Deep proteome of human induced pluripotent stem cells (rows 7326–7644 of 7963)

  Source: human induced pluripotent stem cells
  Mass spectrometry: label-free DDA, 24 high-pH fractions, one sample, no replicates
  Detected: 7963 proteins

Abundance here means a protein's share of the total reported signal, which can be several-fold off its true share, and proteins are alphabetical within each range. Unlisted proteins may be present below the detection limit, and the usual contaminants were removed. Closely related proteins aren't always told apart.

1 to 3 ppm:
  ACSL6
  ADCY9
  ALKBH4
  ALPK3
  AMOTL1
  ANO8
  ARHGAP22
  ASAP1
  ASXL2
  ATF6
  ATG4D
  ATXN7L1
  B4GAT1
  BAD
  BCL2L12
  BEND4_42154376_224aa_start_overlap
  BMPR2
  BTBD17
  C6orf47
  CABP1
  CCDC127
  CCDC32
  CCDC61
  CCN1
  CDKN2A/CDKN2B
  CENPA
  CGREF1
  CHSY3
  CLIC6
  COL5A1
  CPLANE1
  CRYBA4
  CSTPP1
  CWC15
  CYP4F22
  DCK
  DCUN1D3
  DCX/DCLK2
  DEDD
  DERL2
  DNAAF9
  DNAL4
  DPF1
  DTNBP1
  ELP6
  EMB
  ENC1
  EPC2
  EPHA4
  ERCC6L2
  ERCC8
  ESS2
  FA2H
  FAM107B
  FAM117B
  FAT4
  FBP1
  FBXL4
  FKBP7
  FUCA1
  GALNT4
  GGT2P/GGT3P/GGT1
  GLS2
  GRB14
  GRK3
  GTDC1
  HAS3
  HCN4
  HLA-DRB1
  HPS1
  HS6ST2
  HUNK
  IFIT1
  IPPK
  JMY
  JPH4
  KANK2
  KATNBL1
  KCNAB2
  KCTD15
  KCTD9
  KDM4C
  KLHL21
  KLHL26
  KLHL3
  LAMTOR4
  LOXL3
  LPCAT4
  LRIG3
  LYSMD3
  MACO1
  MALT1
  MAP3K21
  MAPDA
  MAPK8IP1
  MBTD1
  MED30
  METTL2B/METTL2A
  METTL6
  MIB2
  MIDN
  MLH3
  MMADHC
  MND1
  MOCOS
  MON1A
  MRNIP
  MRPS21
  MSANTD2
  MTHFD2L
  NACAD
  NAGS
  NDRG1
  NEK6
  NFATC3
  NKD2
  NLRP2
  ODF2L
  OGFRL1
  ORMDL1
  OSBP2
  OTUB2
  OVOL2
  OXNAD1
  PACRGL
  PAXX
  PCDHA12
  PCMTD2
  PCNX4
  PDE6D
  PDK2
  PDPN
  PIEZO1
  PLBD1
  PLEKHA3
  PLXNA3
  POP5
  PPP1R11
  PRKCG
  PRKCQ
  PRKD1
  PSD3
  PTPRU
  PXK
  R3HDM4
  RAB2B
  RAB40C
  RAP1GAP
  RASSF10
  RASSF2
  RCBTB1
  RCBTB2
  REX1BD
  RGPD8/RGPD5
  RNF26
  RNF41
  RP11-132A1.3_100944107_129aa_new
  SAC3D1
  SBK1
  SCNN1A
  SDC2
  SEMA6C
  SESN2
  SESN3
  SIMC1
  SKA2
  SLAIN2
  SLC25A16
  SLC25A25
  SLC25A46
  SLC35F2
  SLC39A1
  SLX1A
  SMN1
  SPATA33
  SPIN2B/SPIN2A
  SSH3
  SUV39H2
  SYNGR2
  TATDN2
  TBC1D14
  TBC1D19
  TBPL1
  TM7SF2
  TMEM126B
  TMEM192
  TNFRSF1A
  TNKS2
  TOP1MT
  TRAPPC14
  TRMT2B
  TTC14
  TTC7B
  UBASH3B
  UBC
  UNC93B1
  UTP23
  UTY
  VWA1
  WWC3
  WWTR1
  XRCC3
  ZBED4
  ZDHHC13
  ZDHHC17
  ZFP64
  ZFYVE27
  ZNF17
  ZNF20
  ZNF232
  ZNF264
  ZNF267
  ZNF275
  ZNF280B/ZNF280A
  ZNF286B
  ZNF324B/ZNF324
  ZNF33A
  ZNF445
  ZNF446
  ZNF45
  ZNF485
  ZNF560
  ZNF578
  ZNF584
  ZNF587B
  ZNF613
  ZNF664
  ZNF678
  ZNF709
  ZNF714
  ZNF836
  ZNF92
  ZSCAN16
  ZSCAN31

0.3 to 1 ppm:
  ACADL
  AOX1
  ASPHD2
  BIRC2
  C1orf174
  CA5B
  CAMKK1
  CDK10
  CHMP2B
  CHST11
  CORO2B
  CRAMP1
  CRY2
  DAB1
  DNAJC28
  DSTYK
  DTX3L
  FAM13A
  FOXO4
  GADD45GIP1
  GCHFR
  GLB1L2
  GPR180
  GSTM3
  H6PD
  IGSF21
  IL17RA
  ITGA1
  KDM5D
  KIF17
  KIT
  KREMEN2
  LIPE
  MAF1
  MAPKBP1
  MDM4
  MED22
  MEX3B
  MINDY2
  MYH7B
  NAB1
  NBEAL1
  NDEL1
  NFATC4
  PLEKHG4
  PLPP3
  PNMA3
  PRDM11
  PRKACA
  RAD52
  RALGPS1
  RCOR3
  RP11-488L18.4_247363401_388aa_new
  RPGR
  RUSC2
  SEPTIN4
  SFT2D3
  SLC27A6
  SNRK
  SOS2
  SRSF12
  STK17B
  SYNJ1
  TESK2
  TIAM1
  TRIM44
  TSNARE1
  UFSP1
  USP21
  XRCC2
  XYLT1
  ZBTB49
  ZDBF2
  ZDHHC14
  ZDHHC18
  ZNF142
  ZNF197
  ZNF260
  ZNF420
  ZNF496
  ZNF586
  ZNF660
  ZNF799/ZNF443/ZNF442
  ZNF813
  ZRANB1